# aceE (Pyruvate dehydrogenase E1 component) in Bordetella pertussis

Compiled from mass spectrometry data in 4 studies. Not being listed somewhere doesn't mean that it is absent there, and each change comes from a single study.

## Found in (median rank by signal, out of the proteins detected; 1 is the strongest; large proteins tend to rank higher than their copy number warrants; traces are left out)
• cultured cells  #280 of 1500 (4 studies, 88 to 450)

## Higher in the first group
• hfq deletion vs wild type, both in iron-depleted medium [Bordetella pertussis Tohama I cultured in Steiner-Scholte medium]: 1.7-fold (n=4)
• iron-depleted vs iron-replete medium, hfq mutant [Bordetella pertussis Tohama I cultured in Steiner-Scholte medium]: 1.9-fold (n=4)
• 50 mM MgSO4 modulating conditions vs non-modulating conditions, in wild type [Bordetella pertussis Tohama I cells grown in Stainer-Scholte medium]: 1.9-fold (n=5)